# LOC106561692 – Filamin-C-like isoform X1, Salmo salar

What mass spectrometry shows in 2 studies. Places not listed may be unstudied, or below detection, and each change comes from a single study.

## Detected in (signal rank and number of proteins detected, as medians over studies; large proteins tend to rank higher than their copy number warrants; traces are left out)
* foodcrust — no. 80 of 190 (1 study)
* pituitary gland — no. 5100 of 9400 (1 study)
* medulla oblongata — no. 5400 of 9100 (1 study)